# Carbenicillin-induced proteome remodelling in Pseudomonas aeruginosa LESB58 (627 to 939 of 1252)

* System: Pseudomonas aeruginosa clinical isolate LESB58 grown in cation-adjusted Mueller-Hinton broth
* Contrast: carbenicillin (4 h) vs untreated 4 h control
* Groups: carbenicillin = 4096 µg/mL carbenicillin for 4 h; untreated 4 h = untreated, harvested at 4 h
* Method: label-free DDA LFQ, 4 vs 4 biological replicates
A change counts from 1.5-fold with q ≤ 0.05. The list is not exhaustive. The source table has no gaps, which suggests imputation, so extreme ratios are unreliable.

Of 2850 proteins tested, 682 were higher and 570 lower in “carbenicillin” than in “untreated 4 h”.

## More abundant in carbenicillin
PA4961 (Histidine kinase) [Q9HUK4]: 2.4-fold, 4/4 agree; PA4639 (Lipoprotein) [Q9HVF2]: 2.4-fold, 4/4 agree; dsbE (Thiol:disulfide interchange protein DsbE) [Q9I3N1]: 2.4-fold, 4/4 agree; tolR (Tol-Pal system protein TolR) [P50599]: 2.4-fold, 4/4 agree; pslE (PslE) [Q9I1N4]: 2.4-fold, 4/4 agree; PA2982 (Biopolymer transporter ExbD) [Q9HZM2]: 2.4-fold, 4/4 agree; nuoH (NADH-quinone oxidoreductase subunit H) [Q9I0J5]: 2.4-fold, 4/4 agree; PA4456 (Intermembrane phospholipid transport system ATP-binding protein MlaF) [Q9HVW1]: 2.4-fold, 4/4 agree; PA2018 (Efflux pump membrane transporter) [G3XCW2]: 2.4-fold, 4/4 agree; PA1551 (Probable ferredoxin) [Q9I3G6]: 2.4-fold, 4/4 agree; ccoP1 (Cbb3-type cytochrome c oxidase subunit) [Q9I3G5]: 2.4-fold, 4/4 agree; xcpT (Type II secretion system core protein G) [Q00514]: 2.4-fold, 4/4 agree; PA5136 (Exo-alpha-sialidase) [Q9HU48]: 2.4-fold, 4/4 agree; PA0663 (Uncharacterized protein) [Q9I5Q8]: 2.4-fold, 4/4 agree.
PA0305 (Penicillin acylase family protein) [Q9I6I6]: 2.4-fold, 4/4 agree; PA1767 (Inactive transglutaminase fused to 7 transmembrane helices) [Q9I2X2]: 2.4-fold, 4/4 agree; PA5504 (D-methionine ABC transporter membrane protein) [Q9HT69]: 2.4-fold, 4/4 agree; spuH (Putrescine transport system permease protein PotI) [Q9I6I7]: 2.4-fold, 4/4 agree; PA1872 (Peptidase) [G3XD32]: 2.4-fold, 4/4 agree; PA4318 (RDD domain-containing protein) [Q9HW83]: 2.4-fold, 4/4 agree; PA0961 (Probable cold-shock protein) [Q9I4Z8]: 2.4-fold, 4/4 agree; ppiD (Periplasmic chaperone PpiD) [Q9I2T8]: 2.3-fold, 4/4 agree; ccmF (Cytochrome c-type biogenesis protein CcmF) [Q9I3N2]: 2.3-fold, 4/4 agree; PA4431 (Ubiquinol-cytochrome c reductase iron-sulfur subunit) [Q9HVY4]: 2.3-fold, 4/4 agree; lgt (Phosphatidylglycerol--prolipoprotein diacylglyceryl transferase) [Q9I6F2]: 2.3-fold, 4/4 agree; PA2019 (Resistance-Nodulation-Cell Division (RND) multidrug efflux membrane fusion protein) [G3XD21]: 2.3-fold, 4/4 agree; sstT (Serine/threonine transporter SstT) [Q9I273]: 2.3-fold, 4/4 agree; PA4387 (Membrane protein FxsA) [Q9HW17]: 2.3-fold, 4/4 agree.
motD (MotD) [G3XD90]: 2.3-fold, 4/4 agree; PA1578 (Uncharacterized protein) [Q9I3D9]: 2.3-fold, 4/4 agree; nuoI (NADH-quinone oxidoreductase subunit I) [Q9I0J4]: 2.3-fold, 4/4 agree; PA3695 (Serine aminopeptidase S33 domain-containing protein) [Q9HXU5]: 2.3-fold, 4/4 agree; PA1657 (Type VI secretion system contractile sheath small subunit) [Q9I368]: 2.3-fold, 4/4 agree; PA3211 (Probable permease of ABC transporter) [Q9HZ29]: 2.3-fold, 4/4 agree; pilE (Type IV pilus non-core minor pilin PilE) [G3XD43]: 2.3-fold, 4/4 agree; PA3340 (FimV N-terminal domain-containing protein) [Q9HYQ5]: 2.3-fold, 4/4 agree; mgtE (Magnesium transporter MgtE) [Q9I544]: 2.3-fold, 4/4 agree; mltF (Membrane-bound lytic murein transglycosylase F) [Q9HXN1]: 2.3-fold, 4/4 agree; PA1819 (Arginine/agmatine antiporter) [Q9I2S6]: 2.3-fold, 4/4 agree; mexE (Resistance-Nodulation-Cell Division (RND) multidrug efflux membrane fusion protein MexE) [Q9I0Y9]: 2.3-fold, 4/4 agree; nhaP2 (K(+)/H(+) antiporter NhaP2) [Q9HUE8]: 2.3-fold, 4/4 agree; PA4689 (Mce/MlaD domain-containing protein) [Q9HVA6]: 2.3-fold, 4/4 agree.
PA0658 (Probable short-chain dehydrogenase) [Q9I5R3]: 2.3-fold, 4/4 agree; PA3822 (Sec translocon accessory complex subunit YajC) [Q9HXI0]: 2.3-fold, 4/4 agree; nuoL (NADH-quinone oxidoreductase subunit L) [Q9I0J1]: 2.3-fold, 4/4 agree; PA1679 (Uncharacterized protein) [Q9I346]: 2.3-fold, 4/4 agree; nhaB (Na(+)/H(+) antiporter NhaB) [Q9I2S5]: 2.3-fold, 4/4 agree; rtcB [Q9HVK1]: 2.3-fold, 4/4 agree; msbA (ATP-dependent lipid A-core flippase) [Q9HUG8]: 2.3-fold, 4/4 agree; tolA (Tol-Pal system protein TolA) [P50600]: 2.3-fold, 4/4 agree; UPI00036E60EB: 2.3-fold, 4/4 agree; lepB (Signal peptidase I) [Q9I5G7]: 2.2-fold, 4/4 agree; PA2541 (Probable CDP-alcohol phosphatidyltransferase) [Q9I0U3]: 2.2-fold, 4/4 agree; fdnH (Formate dehydrogenase iron-sulfur subunit) [Q9HUZ8]: 2.2-fold, 4/4 agree; UPI000188FD32: 2.2-fold, 4/4 agree; UPI000188FF3E: 2.2-fold, 4/4 agree.
ccmH (Cytochrome c-type biogenesis protein CcmH) [Q9I3N0]: 2.2-fold, 4/4 agree; PA0011 (Probable 2-OH-lauroyltransferase) [Q9I7B5]: 2.2-fold, 4/4 agree; tpbB (Diguanylate cyclase TpbB) [Q9I4L5]: 2.2-fold, 4/4 agree; PA5231 (Probable ATP-binding/permease fusion ABC transporter) [Q9HTV9]: 2.2-fold, 4/4 agree; algW (AlgW protein) [Q9HVX1]: 2.2-fold, 4/4 agree; PA1222 (Membrane-bound lytic murein transglycosylase A) [Q9I4B6]: 2.2-fold, 4/4 agree; PA2811 (Transport permease protein) [Q9I032]: 2.2-fold, 4/4 agree; pbpA (Peptidoglycan D,D-transpeptidase MrdA) [G3XCV7]: 2.2-fold, 4/4 agree; tsi2 (Immune protein Tsi2) [Q9I0D9]: 2.2-fold, 4/4 agree; PA2900 (Probable outer membrane protein) [Q9HZU7]: 2.2-fold, 4/4 agree; yfiB (Outer-membrane lipoprotein YfiB) [Q9I4L6]: 2.2-fold, 4/4 agree; PA3110 (SPOR domain-containing protein) [Q9HZA9]: 2.2-fold, 4/4 agree; PA2667 (MvaT DNA-binding domain-containing protein) [Q9I0H1]: 2.2-fold, 4/4 agree; PA3748 (HlyC/CorC family transporter) [Q9HXP6]: 2.2-fold, 4/4 agree.
htpX (Protease HtpX) [Q9I013]: 2.2-fold, 4/4 agree; dacC (serine-type D-Ala-D-Ala carboxypeptidase) [G3XD74]: 2.2-fold, 4/4 agree; estA (Esterase EstA) [O33407]: 2.2-fold, 4/4 agree; PA2920 (Probable chemotaxis transducer) [Q9HZS7]: 2.2-fold, 4/4 agree; PA0938 (Chain-length determining protein) [Q9I520]: 2.2-fold, 4/4 agree; yidC (Membrane protein insertase YidC) [Q9HT06]: 2.2-fold, 4/4 agree; hflK (Protein HflK) [Q9HUM2]: 2.2-fold, 4/4 agree; PA4851 (Zinc finger/thioredoxin putative domain-containing protein) [Q9HUW2]: 2.2-fold, 4/4 agree; PA2049 (Alkaline phosphatase family protein) [Q9I266]: 2.2-fold, 4/4 agree; PA1064 (Lipoprotein) [Q9I4R0]: 2.1-fold, 4/4 agree; PA4429 (Probable cytochrome c1) [Q9HVY6]: 2.1-fold, 4/4 agree; PA4933 (Transmembrane protein) [Q9HUN1]: 2.1-fold, 4/4 agree; PA1944 (ATP-grasp domain-containing protein) [Q9I2G0]: 2.1-fold, 4/4 agree; icp (Inhibitor of cysteine peptidase) [Q9I5G0]: 2.1-fold, 4/4 agree.
PA2826 (Glutathione peroxidase) [Q9I017]: 2.1-fold, 4/4 agree; secF (Protein translocase subunit SecF) [Q9HXI2]: 2.1-fold, 4/4 agree; xcpQ (Secretin XcpQ) [P35818]: 2.1-fold, 4/4 agree; PA2820 (Uncharacterized protein) [Q9I023]: 2.1-fold, 4/4 agree; pntB (NAD(P) transhydrogenase subunit beta) [Q9I6T9]: 2.1-fold, 4/4 agree; secD (Protein translocase subunit SecD) [Q9HXI1]: 2.1-fold, 4/4 agree; kup (Probable potassium transport system protein Kup) [Q9I540]: 2.1-fold, 4/4 agree; lpxL (Lipid A biosynthesis acyltransferase) [Q9HYZ8]: 2.1-fold, 4/4 agree; wspA (Probable chemotaxis transducer) [Q9HXT3]: 2.1-fold, 4/4 agree; ctpM (Methyl-accepting chemotaxis protein CtpM) [Q9I0I6]: 2.1-fold, 4/4 agree; oprE (Anaerobically-induced outer membrane porin OprE) [G3XDA5]: 2.1-fold, 4/4 agree; pyrD (Dihydroorotate dehydrogenase (quinone)) [Q9HZF8]: 2.1-fold, 4/4 agree; ndh (NADH dehydrogenase) [Q9HVN9]: 2.1-fold, 4/4 agree; PA4495 (DUF541 domain-containing protein) [Q9HVS6]: 2.1-fold, 4/4 agree.
psd (Phosphatidylserine decarboxylase proenzyme) [Q9HUK8]: 2.1-fold, 4/4 agree; PA0541 (Cytochrome c) [Q9I5Z5]: 2.1-fold, 4/4 agree; PA4873 (Probable heat-shock protein) [Q9HUU0]: 2.1-fold, 4/4 agree; lysP (Lysine-specific permease) [Q9HVG3]: 2.1-fold, 4/4 agree; PA5130 (Rhodanese domain-containing protein) [Q9HU54]: 2.1-fold, 4/4 agree; bamB (Outer membrane protein assembly factor BamB) [Q9HXJ7]: 2.1-fold, 4/4 agree; PA0847 (Diguanylate cyclase) [Q9I594]: 2.1-fold, 4/4 agree; cobD (Cobalamin biosynthesis protein CobD) [Q9I469]: 2.1-fold, 4/4 agree; gtrS (Sensor histidine kinase GtrS) [Q9HZ47]: 2.1-fold, 4/4 agree; PA3759 (Probable aminotransferase) [Q9HXN6]: 2.1-fold, 4/4 agree; PA3301 (Serine aminopeptidase S33 domain-containing protein) [Q9HYU2]: 2.1-fold, 4/4 agree; PA3804 (HTH cro/C1-type domain-containing protein) [Q9HXJ3]: 2.1-fold, 4/4 agree; PA1293 (Strictosidine synthase conserved region domain-containing protein) [Q9I451]: 2.1-fold, 4/4 agree; PA3922 (Uncharacterized protein PA3922) [Q9HX91]: 2.1-fold, 4/4 agree.
PA5004 (Probable glycosyl transferase) [Q9HUG1]: 2.1-fold, 4/4 agree; lnt (Apolipoprotein N-acyltransferase) [Q9ZI86]: 2.1-fold, 4/4 agree; pirA (Ferric enterobactin receptor PirA) [Q9I527]: 2.1-fold, 4/4 agree; PA3468 (Mechanosensing system component YbdG) [Q9HYD8]: 2.1-fold, 4/4 agree; fumC1 (Fumarate hydratase class II 1) [Q9I587]: 2.1-fold, 4/4 agree; PA4441 (Z-ring associated protein G) [Q9HVX4]: 2-fold, 4/4 agree; uraA (Uracil permease) [Q9HVE5]: 2-fold, 4/4 agree; PA5414 (Uncharacterized protein) [Q9HTF0]: 2-fold, 4/4 agree; rbsR (Ribose operon repressor RbsR) [Q9I2F5]: 2-fold, 4/4 agree; PA3238 (Uncharacterized protein) [Q9HZ02]: 2-fold, 4/4 agree; ccoQ2 (Cytochrome c oxidase, cbb3-type, CcoQ subunit) [E1JGJ7]: 2-fold, 4/4 agree; UPI00000BF354: 2-fold, 4/4 agree; ccoP2 (Cbb3-type cytochrome c oxidase subunit) [Q9I3G2]: 2-fold, 4/4 agree; PA1591 (DUF599 family protein) [Q9I3D0]: 2-fold, 4/4 agree.
bamD (Outer membrane protein assembly factor BamD) [P33641]: 2-fold, 4/4 agree; cysW (Sulfate transport system permease protein CysW) [Q9I6K9]: 2-fold, 4/4 agree; PA1465 (DUF2802 domain-containing protein) [Q9I3P7]: 2-fold, 4/4 agree; ftsK (DNA translocase FtsK) [Q9I0M3]: 2-fold, 4/4 agree; PA1666 (Type VI secretion system lipoprotein TssJ) [Q9I359]: 2-fold, 4/4 agree; ccoO2 (Cytochrome c oxidase, cbb3-type, CcoO subunit) [Q9I3G1]: 2-fold, 4/4 agree; oprF (Outer membrane porin F) [P13794]: 2-fold, 4/4 agree; PA3801 (Ancillary SecYEG translocon subunit) [Q9HXJ6]: 2-fold, 4/4 agree; spuF (Spermidine/putrescine import ATP-binding protein PotA) [Q9I6I9]: 2-fold, 4/4 agree; PA4574 (UPF0114 protein PA4574) [Q9HVL0]: 2-fold, 4/4 agree; PA1035 (Water stress and hypersensitive response domain-containing protein) [Q9I4T9]: 2-fold, 4/4 agree; cmpX [G3XCV6]: 2-fold, 4/4 agree; PA2993 (FAD:protein FMN transferase) [Q9HZL2]: 2-fold, 4/4 agree; atpB (ATP synthase subunit a) [Q9HT14]: 2-fold, 4/4 agree.
PA3461 (Osmoprotectant NAGGN system M42 family peptidase) [Q9HYE5]: 2-fold, 4/4 agree; PA0127 (Water stress and hypersensitive response domain-containing protein) [Q9I705]: 2-fold, 4/4 agree; oprM (Outer membrane protein OprM) [Q51487]: 2-fold, 4/4 agree; motB (Chemotaxis protein MotB) [Q9HUL2]: 2-fold, 4/4 agree; pslH (PslH) [Q9I1N1]: 2-fold, 4/4 agree; ubiC (Probable chorismate pyruvate-lyase) [Q9HTK1]: 2-fold, 4/4 agree; ampDh2 (N-acetylmuramoyl-L-alanine amidase) [Q9HT86]: 2-fold, 4/4 agree; kdpD (histidine kinase) [Q9I389]: 2-fold, 4/4 agree; atpF (ATP synthase subunit b) [Q9HT16]: 2-fold, 4/4 agree; PA2973 (Probable peptidase) [Q9HZN1]: 2-fold, 4/4 agree; PA4292 (Phosphate transporter) [Q9HWA8]: 2-fold, 4/4 agree; PA5518 (Probable potassium efflux transporter) [Q9HT55]: 2-fold, 4/4 agree; cycH (Cytochrome c-type biogenesis protein CycH) [Q9I3M9]: 2-fold, 4/4 agree; lpxO1 (Lipopolysaccharide biosynthetic protein LpxO1) [Q9HVQ9]: 2-fold, 4/4 agree.
PA2114 (Probable major facilitator superfamily (MFS) transporter) [Q9I201]: 2-fold, 4/4 agree; nqrF (Na(+)-translocating NADH-quinone reductase subunit F) [Q9HZL1]: 2-fold, 4/4 agree; sdhB (Succinate dehydrogenase iron-sulfur subunit) [Q9I3D4]: 1.9-fold, 4/4 agree.

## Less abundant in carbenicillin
PA2199 (Probable dehydrogenase) [Q9I1R8]: 1.8-fold, 4/4 agree; astD (N-succinylglutamate 5-semialdehyde dehydrogenase) [O50174]: 1.8-fold, 4/4 agree; purT (Formate-dependent phosphoribosylglycinamide formyltransferase) [Q9HXP3]: 1.8-fold, 4/4 agree; argF (Ornithine carbamoyltransferase, anabolic) [P11724]: 1.8-fold, 4/4 agree; xenB (Xenobiotic reductase) [Q9HW45]: 1.8-fold, 4/4 agree; thrB (Homoserine kinase) [P29364]: 1.8-fold, 4/4 agree; dapA (4-hydroxy-tetrahydrodipicolinate synthase) [Q9I4W3]: 1.8-fold, 4/4 agree; PA1623 (Glutathione S-transferase) [Q9I399]: 1.8-fold, 4/4 agree; arcB (Ornithine carbamoyltransferase, catabolic) [P08308]: 1.8-fold, 4/4 agree; metY (Homocysteine synthase) [Q9HUE4]: 1.8-fold, 4/4 agree; cobW (Zinc chaperone CobW) [Q9HZQ2]: 1.8-fold, 4/4 agree; PA1205 (Putative quercetin 2,3-dioxygenase PA1205) [Q9I4D3]: 1.8-fold, 4/4 agree; PA3295 (Probable HIT family protein) [Q9HYU8]: 1.8-fold, 4/4 agree; leuC (3-isopropylmalate dehydratase large subunit) [Q9HZA3]: 1.8-fold, 4/4 agree; sspA (Stringent starvation protein A) [Q9HVY7]: 1.8-fold, 4/4 agree; ispB (Octaprenyl diphosphate synthase) [Q9HVL5]: 1.8-fold, 4/4 agree; dsbC (Thiol:disulfide interchange protein) [G3XD17]: 1.8-fold, 4/4 agree; bioB (Biotin synthase) [Q9I618]: 1.8-fold, 4/4 agree.
hisD (Histidinol dehydrogenase) [Q9HVW9]: 1.8-fold, 4/4 agree; aruC (Succinylornithine transaminase/acetylornithine aminotransferase) [O30508]: 1.8-fold, 4/4 agree; pta (Phosphate acetyltransferase) [Q9I5A5]: 1.8-fold, 4/4 agree; dhcA (3-oxoadipate CoA-transferase) [Q9I2B0]: 1.8-fold, 4/4 agree; ppa (Inorganic pyrophosphatase) [Q9HWZ6]: 1.8-fold, 4/4 agree; UPI000188FE9D: 1.8-fold, 4/4 agree; PA2745 (Probable hydrolase) [Q9I098]: 1.8-fold, 4/4 agree; ppiB (Peptidyl-prolyl cis-trans isomerase) [Q9I2U9]: 1.8-fold, 4/4 agree; map (Methionine aminopeptidase) [Q9HXY1]: 1.8-fold, 4/4 agree; xpt (Xanthine phosphoribosyltransferase) [Q9HTQ6]: 1.8-fold, 4/4 agree; tusD (Sulfurtransferase TusD homolog) [Q9I0N3]: 1.8-fold, 4/4 agree; PA0832 (Metallo-beta-lactamase domain-containing protein) [Q9I5A8]: 1.8-fold, 4/4 agree; ispF (2-C-methyl-D-erythritol 2,4-cyclodiphosphate synthase) [P57708]: 1.8-fold, 4/4 agree; suhB (Nus factor SuhB) [Q9HXI4]: 1.8-fold, 4/4 agree; PA2817 (Dehydrogenase) [Q9I026]: 1.8-fold, 4/4 agree; PA4388 (Uncharacterized protein) [Q9HW16]: 1.8-fold, 4/4 agree; PA1618 (Putative esterase PA1618) [Q9I3A4]: 1.8-fold, 4/4 agree; gcvT (Aminomethyltransferase) [Q9HTX5]: 1.8-fold, 4/4 agree.
PA2529 (TldD/PmbA family protein) [Q9I0V4]: 1.8-fold, 4/4 agree; PA0838 (Glutathione peroxidase) [Q9I5A2]: 1.8-fold, 4/4 agree; PA3453 (UPF0502 protein PA3453) [Q9HYF3]: 1.8-fold, 4/4 agree; fdxA (Ferredoxin 1) [Q9HY07]: 1.8-fold, 4/4 agree; apaH (Bis(5'-nucleosyl)-tetraphosphatase, symmetrical) [Q9I5U7]: 1.8-fold, 4/4 agree; gmhA (Phosphoheptose isomerase) [Q9HVZ0]: 1.8-fold, 4/4 agree; dksA (RNA polymerase-binding transcription factor DksA) [G3XD14]: 1.8-fold, 4/4 agree; purU1 (Formyltetrahydrofolate deformylase) [Q9HW87]: 1.8-fold, 4/4 agree; alr (Alanine racemase, biosynthetic) [Q9HUN4]: 1.8-fold, 4/4 agree; panB2 (3-methyl-2-oxobutanoate hydroxymethyltransferase 2) [Q9HV70]: 1.8-fold, 4/4 agree; msrB (Peptide methionine sulfoxide reductase MsrB) [Q9I016]: 1.8-fold, 4/4 agree; PA3659 (Probable aminotransferase) [Q9HXY0]: 1.8-fold, 4/4 agree; glnS (Glutamine--tRNA ligase) [Q9I2U8]: 1.8-fold, 4/4 agree; PA4853 (Putative Fis-like DNA-binding protein) [Q9HUW0]: 1.8-fold, 4/4 agree; tpiA (Triosephosphate isomerase) [Q9HV51]: 1.8-fold, 4/4 agree; prc (Periplasmic tail-specific protease) [Q9HYY3]: 1.8-fold, 4/4 agree; dcd (dCTP deaminase) [Q9HYC9]: 1.8-fold, 4/4 agree; PA3170 (Amidohydrolase-related domain-containing protein) [Q9HZ64]: 1.8-fold, 4/4 agree.
PA2265 (Gluconate dehydrogenase) [Q9I1K8]: 1.7-fold, 4/4 agree; slyD (Peptidyl-prolyl cis-trans isomerase) [Q9I5A3]: 1.7-fold, 4/4 agree; aruG (Arginine N-succinyltransferase subunit beta) [P80358]: 1.7-fold, 4/4 agree; cheY (Chemotaxis protein CheY) [Q51455]: 1.7-fold, 4/4 agree; hemL (Glutamate-1-semialdehyde 2,1-aminomutase) [P48247]: 1.7-fold, 4/4 agree; fabB (3-oxoacyl-[acyl-carrier-protein] synthase 1) [Q9I3B2]: 1.7-fold, 4/4 agree; aguA (Agmatine deiminase) [Q9I6J9]: 1.7-fold, 4/4 agree; bcp (thioredoxin-dependent peroxiredoxin) [Q9I4W5]: 1.7-fold, 4/4 agree; PA2871 (Acyl-CoA thioesterase II) [Q9HZX5]: 1.7-fold, 4/4 agree; hscB (Co-chaperone protein HscB homolog) [Q9HXJ1]: 1.7-fold, 4/4 agree; PA5245 (Glyoxalase) [Q9HTU9]: 1.7-fold, 4/4 agree; rpmE (Large ribosomal subunit protein bL31) [Q9HUD0]: 1.7-fold, 4/4 agree; leuB (3-isopropylmalate dehydrogenase) [Q51375]: 1.7-fold, 4/4 agree; argS (Arginine--tRNA ligase) [Q9HUC8]: 1.7-fold, 4/4 agree; sucC (Succinate--CoA ligase [ADP-forming] subunit beta) [P53593]: 1.7-fold, 4/4 agree; ilvA1 (L-threonine dehydratase) [Q9I6G0]: 1.7-fold, 4/4 agree; gatB (Aspartyl/glutamyl-tRNA(Asn/Gln) amidotransferase subunit B) [Q9HVT7]: 1.7-fold, 4/4 agree; idh (Isocitrate dehydrogenase [NADP]) [Q9I0L4]: 1.7-fold, 4/4 agree.
PA5459 (Methyltransferase type 11 domain-containing protein) [Q9HTB1]: 1.7-fold, 4/4 agree; UPI00018A58B8: 1.7-fold, 4/4 agree; aroQ1 (3-dehydroquinate dehydratase 1) [O30557]: 1.7-fold, 4/4 agree; acnB (Aconitate hydratase B) [Q9I2V5]: 1.7-fold, 4/4 agree; atoB (Acetyl-CoA acetyltransferase) [Q9I2A8]: 1.7-fold, 4/4 agree; PA1160 (Uncharacterized protein) [Q9I4H7]: 1.7-fold, 4/4 agree; PA3286 (Beta-ketodecanoyl-[acyl-carrier-protein] synthase) [Q9HYV7]: 1.7-fold, 4/4 agree; PA0399 (Cysteine synthase B) [Q9I6A1]: 1.7-fold, 4/4 agree; speC (ornithine decarboxylase) [Q9HVQ3]: 1.7-fold, 4/4 agree; UPI000188FF2B: 1.7-fold, 4/4 agree; putA (Bifunctional protein PutA) [Q9I5F6]: 1.7-fold, 4/4 agree; PA4916 (Nudix hydrolase domain-containing protein) [Q9HUP7]: 1.7-fold, 4/4 agree; PA5269 (Uncharacterized protein) [Q9HTT1]: 1.7-fold, 4/4 agree; carA (Carbamoyl phosphate synthase small chain) [P38098]: 1.7-fold, 4/4 agree; purE (N5-carboxyaminoimidazole ribonucleotide mutase) [P72157]: 1.7-fold, 4/4 agree; tktA (Transketolase) [Q9I5Y8]: 1.7-fold, 4/4 agree; pntAA (NAD(P) transhydrogenase subunit alpha part 1) [Q14T74]: 1.7-fold, 4/4 agree; prmA (Ribosomal protein L11 methyltransferase) [Q9HUW3]: 1.7-fold, 4/4 agree.
folM (Dihydromonapterin reductase) [Q9HYG9]: 1.7-fold, 4/4 agree; arcD (Arginine/ornithine antiporter) [P18275]: 1.7-fold, 4/4 agree; moaB2 (Molybdenum cofactor biosynthesis protein B) [Q9HZH7]: 1.7-fold, 4/4 agree; fdx (2Fe-2S ferredoxin) [Q51383]: 1.7-fold, 4/4 agree; PA3529 (Thioredoxin peroxidase) [Q9HY81]: 1.7-fold, 4/4 agree; PA0055 (DUF1993 domain-containing protein) [Q9I777]: 1.7-fold, 4/4 agree; PA5148 (Probable Fe(2+)-trafficking protein) [Q9HU36]: 1.7-fold, 4/4 agree; mtnD (Acireductone dioxygenase) [Q9I341]: 1.7-fold, 4/4 agree; PA0653 (OsmC family protein) [G3XDA4]: 1.7-fold, 4/4 agree; flgM (Negative regulator of flagellin synthesis) [Q9HYP5]: 1.7-fold, 4/4 agree; icd (Isocitrate dehydrogenase [NADP]) [Q9I0L5]: 1.7-fold, 4/4 agree; dnaN (Beta sliding clamp) [Q9I7C4]: 1.7-fold, 4/4 agree; erdR (Response regulator ErdR) [Q9HY22]: 1.7-fold, 4/4 agree; pykA (Pyruvate kinase) [Q9HW72]: 1.7-fold, 4/4 agree; fabF1 (3-oxoacyl-[acyl-carrier-protein] synthase 2) [G3XDA2]: 1.7-fold, 4/4 agree; PA3798 (Probable aminotransferase) [Q9HXJ9]: 1.7-fold, 4/4 agree; sbcB (Exodeoxyribonuclease I) [Q9HW85]: 1.7-fold, 4/4 agree; folD (Bifunctional protein FolD) [Q9I2U6]: 1.7-fold, 4/4 agree.
thiG (Thiazole synthase) [Q9I6B4]: 1.7-fold, 4/4 agree; argH (Argininosuccinate lyase) [P50987]: 1.7-fold, 4/4 agree; cheR1 (Chemotaxis protein methyltransferase 1) [O87131]: 1.7-fold, 4/4 agree; PA5176 (Nudix hydrolase domain-containing protein) [Q9HU13]: 1.7-fold, 4/4 agree; hmgA (Homogentisate 1,2-dioxygenase) [Q9X4G0]: 1.7-fold, 4/4 agree; pyrC (Dihydroorotase) [P72170]: 1.7-fold, 4/4 agree; PA3675 (DUF4197 domain-containing protein) [Q9HXW5]: 1.7-fold, 4/4 agree; purA (Adenylosuccinate synthetase) [Q9HUM6]: 1.7-fold, 4/4 agree; etfB (Electron transfer flavoprotein subunit beta) [Q9HZP6]: 1.7-fold, 4/4 agree; PA4106 (UPF0276 protein PA4106) [Q9HWS2]: 1.7-fold, 4/4 agree; infA (Translation initiation factor IF-1) [P65116]: 1.7-fold, 4/4 agree; rimP (Ribosome maturation factor RimP) [Q9HV53]: 1.7-fold, 4/4 agree; katA (Catalase A) [O52762]: 1.7-fold, 4/4 agree; PA2831 (Peptidase M14 domain-containing protein) [Q9I012]: 1.7-fold, 4/4 agree; PA4615 (ferredoxin--NADP(+) reductase) [Q9HVH6]: 1.7-fold, 4/4 agree; rlmH (Ribosomal RNA large subunit methyltransferase H) [Q9HX23]: 1.7-fold, 4/4 agree; PA5076 (Probable binding protein component of ABC transporter) [Q9HUA7]: 1.7-fold, 4/4 agree; UPI0003D65A88: 1.6-fold, 4/4 agree.
sseA (Probable 3-mercaptopyruvate sulfurtransferase) [Q9I452]: 1.6-fold, 4/4 agree; PA4162 (Probable short-chain dehydrogenase) [Q9HWL9]: 1.6-fold, 4/4 agree; PA1597 (Dienelactone hydrolase domain-containing protein) [Q9I3C4]: 1.6-fold, 4/4 agree; PA0959 (HIT domain-containing protein) [Q9I500]: 1.6-fold, 4/4 agree; edd (Phosphogluconate dehydratase) [P31961]: 1.6-fold, 4/4 agree; gloB (Hydroxyacylglutathione hydrolase) [Q9I2T1]: 1.6-fold, 4/4 agree; groES (Co-chaperonin GroES) [P30720]: 1.6-fold, 4/4 agree; PA4907 (Probable short-chain dehydrogenase) [Q9HUQ6]: 1.6-fold, 4/4 agree; asd (Aspartate-semialdehyde dehydrogenase) [Q51344]: 1.6-fold, 4/4 agree; proA (Gamma-glutamyl phosphate reductase) [Q9HX20]: 1.6-fold, 4/4 agree; rpsT (Small ribosomal subunit protein bS20) [Q9HVM1]: 1.6-fold, 4/4 agree; PA1127 (Probable oxidoreductase) [Q9I4K8]: 1.6-fold, 4/4 agree; PA0122 (Hemolysin) [Q9I710]: 1.6-fold, 4/4 agree; PA3615 (AMP nucleosidase) [Q9HY11]: 1.6-fold, 4/4 agree; PA2854 (L,D-TPase catalytic domain-containing protein) [Q9HZZ0]: 1.6-fold, 4/4 agree; tufA (Elongation factor Tu) [P09591]: 1.6-fold, 4/4 agree; leuA (2-isopropylmalate synthase) [Q9HXK5]: 1.6-fold, 4/4 agree; PA5080 (Proline iminopeptidase) [Q9HUA3]: 1.6-fold, 4/4 agree.
dadX (Alanine racemase, catabolic) [Q9HTQ2]: 1.6-fold, 4/4 agree; qor (Quinone oxidoreductase) [P43903]: 1.6-fold, 4/4 agree; argJ (Arginine biosynthesis bifunctional protein ArgJ) [Q9HW04]: 1.6-fold, 4/4 agree; pgl (6-phosphogluconolactonase) [Q9X2N2]: 1.6-fold, 4/4 agree; pckA (Phosphoenolpyruvate carboxykinase (ATP)) [Q9HTZ7]: 1.6-fold, 4/4 agree; recR (Recombination protein RecR) [Q9I3H9]: 1.6-fold, 4/4 agree; PA2379 (Probable oxidoreductase) [Q9I1A0]: 1.6-fold, 4/4 agree; pheS (Phenylalanine--tRNA ligase alpha subunit) [Q9I0A3]: 1.6-fold, 4/4 agree; PA2959 (Uncharacterized protein) [Q9HZN9]: 1.6-fold, 4/4 agree; fmt (Methionyl-tRNA formyltransferase) [O85732]: 1.6-fold, 4/4 agree; coaD (Phosphopantetheine adenylyltransferase) [Q9I6D1]: 1.6-fold, 4/4 agree; fusA (Elongation factor G 1) [Q9HWD2]: 1.6-fold, 4/4 agree.